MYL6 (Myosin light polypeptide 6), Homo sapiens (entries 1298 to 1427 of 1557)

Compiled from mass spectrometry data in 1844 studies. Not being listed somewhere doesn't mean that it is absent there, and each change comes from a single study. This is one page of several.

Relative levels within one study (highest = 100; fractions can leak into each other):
- foreskin fibroblasts 100, embryonic stem cells 48, 2102Ep cells 42
- Caco-2 cells membranes 100, PNT2 cells membranes 57, SK-BR-3 cells membranes 35
- HFE cells 100, MKN cells 50, NUGC cells 43
- iPSC-derived endothelial cells 100, HUVEC 75, induced pluripotent stem cells 13
- fractions of trophectoderm stem cells: nanovesicles 100, whole 47, extracellular vesicles 27
- CAL-33 cells 100, Jurkat cells 69, SK-N-AS cells 44, HEK293T cells 41
- RPE1 cells 100, U2OS cells 47, HCT116 cells 25, HEK293T cells 17
- SNU-387 cells 100, PH5CH hepatocytes 41, SNU-182 cells 35, HLE cells 28, down to HepG2 cells 4
- SK-MEL-147 cells 100, NCI-H1975 cells 95, LPS141 cells 90, BLM cells 80, down to K562 cells 16
- HPAC cells 100, PANC-1 cells 59, MIA PaCa-2 cells 56, SW1990 cells 38, down to AsPC-1 cells 15
- SNU-387 cells 100, PH5CH-LTm cells 42, PH5CH cells 41, PH5CM-LTb1 cells 39, down to HepG2 cells 4
- KURAMOCHI cells 100, SK-OV-3 cells 88, JHOC-5 cells 75, CaOV3 cells 52, down to A2780 cells 15
- bone marrow reticulocytes 100, red blood cells 32, reticulocytes 28
- gastric tumor stroma 100, gastric tumor tissue immune cells 24, gastric tumor tissue 12
- fractions of DiFi cells: non-vesicular fraction 100, heavy extracellular vesicles 45, extracellular vesicles 16
- MDA-MB-231 cells mitochondria 100, MCF-12F cells mitochondria 68, T47D cells mitochondria 10
- NOMO-1 cells 100, MOLM-16 cells 35, K562 cells 30
- fractions of HEK293T cells: whole 100, microsomes 64, REEP5-positive ER membrane vesicles 37
- fractions of HEK293T cells: whole 100, microsomes 90, SEC61b-positive ER membrane vesicles 43
- fractions of aorta: anion exchange early peak 100, anion exchange late peak 8, whole extract 8
- fractions of aorta: anion exchange late peak 100, whole extract 96, heparin cation exchange peak 20
- fractions of MDA-MB-231 cells: motile vesicles 100, blebbisomes 71, large extracellular vesicles 60, small extracellular vesicles 15

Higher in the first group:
- human 22Rv1 prostate cancer cells; PeS-9 (4 µM, 48 h) vs DMSO vehicle: 2x (n=3)
- human A549-ACE2 cells; SARS-CoV-2 infection (24 h) vs uninfected: 1.4x (n=2)
- human A673 Ewing sarcoma cells with doxycycline-inducible EWSR1-FLI1 shRNA; doxycycline-induced EWSR1-FLI1 knockdown vs untreated: 2.9x (n=3)
- chromatin fraction of human BLaER1 cells; 24 h after induction vs uninduced, both DMSO vehicle: 1.8x (n=3)
- blood plasma fractions of elderly patients after depletion of abundant proteins; activated platelet-rich plasma vs platelet-poor plasma: 9.3x (n=32)
- human bone marrow reticulocytes vs human circulating reticulocytes isolated from peripheral blood; bone marrow (immature) reticulocytes vs circulating reticulocytes: 3.5x (n=4)
- human Calu-3 cells; SARS-CoV-2 infection (24 h) vs mock: 2.1x (n=3)
- engineered cardiac microtissues from human embryonic stem cell-derived cardiomyocytes and fibroblasts; hESC-macrophage engraftment vs no macrophages, day 14: 1.6x (n=9)
- cerebrospinal fluid from human patients; subarachnoid hemorrhage vs control: 2.5x (n=4)
- embryoid bodies differentiated from human HS980 embryonic stem cells vs human HS980 embryonic stem cells; embryoid body differentiation vs undifferentiated stem cells: 1.6x (n=3)
- esophageal epithelial biopsies from adults; eosinophilic esophagitis vs healthy control: 1.8x (n=10)
- human HCCLM3 hepatocellular carcinoma cells; TGFB1 (10 ng/mL, 48 h) vs untreated: 1.9x (n=3)
- human HCT116 colorectal cancer cells; CSC-enriched spheroids in serum-free 3D culture vs adherent parental cells in serum-containing medium: 2.3x (n=3)
- urea-soluble insoluble fraction of human HEK293 cells transfected with huntingtin exon 1 constructs; Httex1 72Q vs Httex1 16Q: 7.6x (n=3)
- urea-soluble insoluble fraction of human HEK293 cells transfected with huntingtin exon 1 constructs; Httex1 72Q-GFP vs GFP alone: 3x (n=3)
- human HEK293 cells; ATP5F1B knockout vs wild type: 2.1x (n=3)
- human HEK293 cells; SDHA knockout vs control: 2x (n=3)
- human HEK293T cells; abasic-modified miR-34a vs negative control siRNA: 1.3x (n=5)
- human HL-60 cells; ATRA (10 µM, 72 h) vs no ATRA, wild type: 1.7x (n=2)
- human hTERT RPE-1 retinal pigment epithelial cells; ionizing radiation-induced senescence vs proliferating cells: 1.6x (n=4)
- proliferative early-passage human IMR90 lung fibroblasts; Inflachromene (5 days) vs untreated: 1.5x (n=3)
- induced hepatocytes differentiated from human iPSCs in culture vs human induced pluripotent stem cells; induced hepatocytes vs iPSCs, both control: 2.1x (n=5)
- H9 human embryonic stem cells differentiating into induced neurons by NGN2 induction; day 1 vs day 0 of neuronal differentiation: 1.6x (n=2)
- H9 human embryonic stem cells differentiating into induced neurons by NGN2 induction; day 8 vs day 0 of neuronal differentiation: 1.9x (n=2)
- H9 human embryonic stem cells differentiating into induced neurons by NGN2 induction; day 10 vs day 0 of neuronal differentiation: 1.8x (n=2)
- H9 human embryonic stem cells differentiating into induced neurons by NGN2 induction; day 12 vs day 0 of neuronal differentiation: 1.5x (n=2)
- day-12 induced neurons derived from human H9 embryonic stem cells; ATG12 knockout vs wild type: 1.5x (n=4)
- small extracellular vesicles from the supernatant of human iPSC-derived astrocytes; JC polyomavirus infection (day 14) vs mock infection: 2x (n=4)
- small extracellular vesicles from the supernatant of human iPSC-derived astrocytes; TNFα and IL-1β stimulation (14 days) vs unstimulated: 1.6x (n=5)
- decellularized extracellular matrix deposited by iPSC-derived cardiac fibroblasts; pro-fibrotic conditions (no bFGF, higher seeding density) vs control (bFGF): 3.2x (n=3)
- human iPSC-derived cardiomyocytes; day 60 vs day 5 of maturation, cTnC D65A mutant: 1.9x (n=3)
- human iPSC-derived endothelial cells vs human induced pluripotent stem cells; iPSC-derived endothelial cells (day 21) vs undifferentiated iPSCs: 6.7x (n=3)
- human induced pluripotent stem cells differentiated into keratinocytes in culture; day 17 of differentiation vs day 0: 3.9x (n=5)
- human iPSC-derived (KOLF2.1J) neurons differentiated for 21 days; HSV-1 (MOI 1, 5 days) vs mock infection: 1.6x (n=3)
- human jejunal enteroids derived from adult stem cells; apical-out suspension culture vs Matrigel culture, both in differentiation medium for 6 days: 2.2x (n=4)
- human K562 cells with SNORD127 gene inactivated; PMA vs untreated, in SNORD127-inactivated cells: 1.6x (n=3)
- lysosomes isolated by Lyso-IP from human K562 CRISPRi cells (total lysosomal extract); MYLIP knockdown vs non-targeting control: 1.4x (n=3)
- left ventricular myocardium of human hearts; HFrEF without right ventricular dysfunction vs non-failing donor hearts: 2.5x (n=10)
- left ventricular myocardium of human hearts; HFrEF with right ventricular dysfunction vs non-failing donor hearts: 3.5x (n=10)
- RIPA-soluble protein fraction of human liver tissue; severe alcohol-related hepatitis vs healthy liver: 3x (n=11)
- RIPA-soluble protein fraction of human liver tissue; alcohol-related cirrhosis vs healthy liver: 2.3x (n=11)
- human MCF10A cells; TGF-β1 (10 days) vs untreated: 1.6x (n=2)
- human MDA-MB-231 breast cancer cells; palbociclib (7 days) vs DMSO, in serum-containing medium: 1.4x (n=2)
- serum-free culture medium of human MDA-MB-231 breast cancer cells; palbociclib (7 days) vs DMSO: 1.7x (n=3)
- primary human myotubes differentiated in culture from skeletal muscle myoblasts in serum-free medium; IGF1 supplementation vs none, day 5 of differentiation: 4.5x (n=4)
- primary human myotubes differentiated in culture from skeletal muscle myoblasts in serum-free medium; IGF1 supplementation vs none, day 7 of differentiation: 2.3x (n=4)
- primary human myotubes differentiated in culture from skeletal muscle myoblasts in serum-free medium; IGF1 supplementation vs none, day 8 of differentiation: 2.8x (n=4)
- primary human myotubes differentiated in culture from skeletal muscle myoblasts in serum-free medium; IGF1 supplementation vs none, day 9 of differentiation: 3.2x (n=4); this study has 3 more such comparisons
- neural progenitor cells differentiated from human induced pluripotent stem cells vs human induced pluripotent stem cells; neural progenitor cells vs pluripotent stem cells: 1.7x (n=6)
- neutrophil extracellular traps released by human blood neutrophils; PAR2 agonist AC 264613 (100 µM, 3 h) vs untreated: 2.6x (n=3)
- human PANC-1 pancreatic cancer cells; RMC-7977 (168 h) vs DMSO: 1.8x (n=3)
- formalin-fixed paraffin-embedded pancreas tissue from people; acinar cell carcinoma vs normal: 1.5x (n=9)
- formalin-fixed paraffin-embedded pancreas tissue from people; pancreatic ductal adenocarcinoma vs normal: 3.1x (n=9)
- patient-derived organoids from metastatic prostate cancer (line B110L); olaparib plus abiraterone (24 h) vs untreated: 2x (n=2)
- human induced pluripotent stem cell-derived retinal pigment epithelium monolayers; 48 h after enzymatic dissociation vs undissociated monolayer: 1.4x (n=3)
- right ventricular myocardium of human hearts; HFrEF without right ventricular dysfunction vs non-failing donor hearts: 1.9x (n=10)
- right ventricular myocardium of human hearts; HFrEF with right ventricular dysfunction vs non-failing donor hearts: 2.5x (n=10)
- human RPE1 cells arrested in G1 with palbociclib; palbociclib 6 days vs 2 days: 1.5x (n=3)
- proteinase K-resistant amyloid-enriched pellet from human RT4 bladder cancer cells; formic acid vs water resuspension of the pellet: 25x (n=3)
- formalin-fixed paraffin-embedded soft tissue sarcoma tumours from patients; leiomyosarcoma vs undifferentiated pleomorphic sarcoma: 4.8x (n=10)
- formalin-fixed paraffin-embedded testis biopsies from men with azoospermia; Sertoli cell only syndrome vs obstructive azoospermia with normal spermatogenesis: 1.6x (n=9)
- human U1 promonocytic cells latently infected with HIV-1; prostratin vs untreated: 1.3x (n=3)
- chromatin fraction of human U2OS cells; H2O2 (20 min) vs untreated: 1.8x (n=4)
- chromatin fraction of human U2OS cells; H2O2 (60 min) vs untreated: 1.8x (n=4)
- human UM-Chor1 chordoma cells expressing Cas9; TBXT-inhibiting DARPin D4 vs control DARPin E3_5, both with IGFBP3 knockout: 1.6x (n=3)
- tissue-engineered human veins; reconditioning with whole blood vs decellularized: 3x (n=15)

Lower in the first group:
- human 22Rv1 prostate cancer cells vs human RWPE-1 benign prostate epithelial cells; 22Rv1 prostate cancer cells vs benign RWPE-1 cells, both in MEM: 1.5x (n=3)
- human A549 lung carcinoma cells (lysate); actinomycin D + nutlin-3a vs untreated: 2.4x (n=3)
- primary human brain astrocytes cultured from healthy cortical tissue; HIV-1 and SARS-CoV-2 co-infection vs mock: 1.6x (n=3)
- primary B cells isolated from human peripheral blood and cultured; EBV infection (2 days) vs uninfected: 1.3x (n=3)
- primary B cells isolated from human peripheral blood and cultured; EBV infection (4 days) vs uninfected: 2x (n=3)
- primary B cells isolated from human peripheral blood and cultured; EBV infection (7 days) vs uninfected: 2x (n=3)
- primary B cells isolated from human peripheral blood and cultured; EBV infection (14 days) vs uninfected: 2x (n=3)
- primary B cells isolated from human peripheral blood and cultured; EBV infection (28 days) vs uninfected: 2x (n=3)
- large extracellular vesicles isolated from blood plasma of healthy adults; 7 days storage vs immediate processing, citrate tube: 5.9x (n=3)
- human bone marrow-derived mesenchymal stromal cells expanded in culture; adipogenic differentiation (14 days) vs undifferentiated: 2.2x (n=5)
- human cerebral organoids derived from stem cells; day 25 vs day 0 of differentiation: 1.3x (n=4)
- human cerebral organoids derived from stem cells; day 43 vs day 0 of differentiation: 1.4x (n=4)
- human cerebral organoids derived from stem cells; day 70 vs day 0 of differentiation: 1.5x (n=4)
- human cerebral organoids derived from stem cells; day 120 vs day 0 of differentiation: 1.7x (n=4)
- colorectal adenocarcinoma tissue of colorectal cancer patients vs colonic mucosa of colorectal cancer patients; colorectal adenocarcinoma vs matched benign colonic mucosa: 1.7x (n=15)
- cortical neurons differentiated from human induced pluripotent stem cells vs neural progenitor cells differentiated from human induced pluripotent stem cells; neurons vs neural progenitor cells: 3.5x (n=6)
- 10-week cortical organoids differentiated from human induced pluripotent stem cells vs human induced pluripotent stem cells (UCLiOO017-A-1 line); cortical organoids (IDMA medium) vs undifferentiated iPSCs: 11x (n=3)
- 10-week cortical organoids differentiated from human induced pluripotent stem cells vs human induced pluripotent stem cells (UCLiOO017-A-1 line); cortical organoids (BrainPhys medium) vs undifferentiated iPSCs: 17x (n=3)
- human neural stem cells differentiated in culture for 14 days vs human neural stem cells in culture; 14 days of differentiation (PBS) vs undifferentiated: 3.1x (n=3)
- human neocortex-derived neuroepithelial stem cell cultures; 30 days of differentiation vs undifferentiated stem cells: 4x (n=3)
- human neocortex-derived neuroepithelial stem cell cultures; 60 days of differentiation vs undifferentiated stem cells: 4.3x (n=3)
- human neocortex-derived neuroepithelial stem cell cultures; 90 days of differentiation vs undifferentiated stem cells: 5.1x (n=3)
- human neocortex-derived neuroepithelial stem cell cultures; 120 days of differentiation vs undifferentiated stem cells: 4x (n=2)
- adipocytes differentiated in culture from stromal vascular fraction cells of human subcutaneous adipose tissue; rosiglitazone vs solvent control: 6.4x (n=7)
- human HAP1 cells; USP18 knockout vs wild type, both treated with IFN: quantified only in WT + IFN (n=3)
- human HAP1 cells; IFNα2a vs untreated, in USP18 knockout: quantified only in KO (n=3)
- human HEK293T cells; ATP5PD knockout vs wild type: 1.7x (n=3)
- human HEK293T cells; MG132 vs DMSO in complete medium: 1.6x (n=4)
- human HEK293T cells; MG132 vs DMSO in cysteine-free medium: 1.8x (n=4)
- hepatic progenitor cells (day 9 of differentiation) derived from human embryonic stem cells; HNF4A SUMO consensus motif mutant (K365R, D367A) vs wild type, at day 9: 1.8x (n=4)
- human HFF-1 foreskin fibroblasts; HCMV infection (72 h) vs mock, in wild-type cells: 1.9x (n=4)
- human HFF-1 foreskin fibroblasts; HCMV infection (72 h) vs mock, in ZAP knockout cells: 1.8x (n=4)
- human HMC3 microglial cells; Torin2 (24 h) vs DMSO: 1.6x (n=3)
- human HT-1080 fibrosarcoma cells; miR-940 overexpression vs control pre-miR transfection: 1.5x (n=4)
- polysomes isolated from human Huh7 cells; poliovirus (3 h) vs mock: 2.2x (n=3)
- polysomes isolated from human Huh7 cells; poliovirus (4 h) vs mock: 2.2x (n=3)
- human hiPSC-derived Ngn2-induced neurons vs human hiPSCs; Ngn2-induced neurons (18 days) vs hiPSCs: 3.6x (n=2)
- day-12 induced neurons derived from human H9 embryonic stem cells; FAM134A/B/C triple knockout vs wild type: 1.3x (n=3)
- day-12 induced neurons derived from human H9 embryonic stem cells; FAM134A/B/C, TEX264 and CCPG1 quintuple knockout vs wild type: 1.4x (n=3)
- human iPSC-derived NGN2-induced glial-free excitatory neurons (igNeurons) differentiated from iPSCs; day 15 vs day 9 of differentiation: 2.2x (n=3)
- human iPSC-derived NGN2-induced glial-free excitatory neurons (igNeurons) differentiated from iPSCs; day 40 neurons vs undifferentiated iPSCs: 1.7x (n=3)
- human iPSC-derived cells carrying doxycycline-inducible NGN2, cultured feeder-free; day 14 of neuronal induction vs undifferentiated iPSCs: 2x (n=3)